Title: Hypothalamic proteome of SOD1-G93A versus wild-type mice at 70 days

SOD1-G93A transgenic mice express many copies of a human SOD1 gene carrying an ALS-causing mutation and are a widely used model of amyotrophic lateral sclerosis. Whole hypothalamus from transgenic mice and wild-type controls at 70 days of age, an early disease stage, was compared by label-free proteomics to look for early changes in a region that governs energy homeostasis.

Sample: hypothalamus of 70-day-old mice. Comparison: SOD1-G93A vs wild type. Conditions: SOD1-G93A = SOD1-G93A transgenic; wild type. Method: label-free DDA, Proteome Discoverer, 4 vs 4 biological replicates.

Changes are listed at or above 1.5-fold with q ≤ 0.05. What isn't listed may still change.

Of 1716 proteins compared, 2 were higher and none lower in “SOD1-G93A” than in “wild type”.

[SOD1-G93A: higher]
{"symbol": "Arfgap1", "protein name": "ADP-ribosylation factor GTPase-activating protein 1", "fold": "3.1x", "same direction in": "4/4"}
{"symbol": "Sod1", "protein name": "Superoxide dismutase [Cu-Zn]", "fold": "2.8x", "same direction in": "4/4"}

The rise in Sod1 is expected and most likely reflects the overexpressed human transgene, whose peptides are partly shared with the mouse protein. The Golgi-associated ARF GTPase-activating protein ARFGAP1 is also higher. No protein was lower at this stage.